## TG 18:1_19:1_20:1

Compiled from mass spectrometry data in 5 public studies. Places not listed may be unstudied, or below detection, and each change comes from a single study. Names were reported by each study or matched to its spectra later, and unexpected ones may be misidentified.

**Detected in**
- MIA PaCa-2 cells (Homo sapiens)  1 study
- PANC-1 cells (Homo sapiens)  1 study
- white adipose tissue (Homo sapiens)  1 study
- ear skin (Mus musculus)  1 study
- lung airways (Mus musculus)  1 study
- adipose tissue (Mus musculus)  1 study

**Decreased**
- ear skin of mice at 10 weeks of age | Spade vs wild type at 10 weeks | 6.3-fold (n=3)
- microdissected lung airways of adult male BALB/c mice | house dust mite sensitization vs saline, filtered air | 1.6-fold (n=8)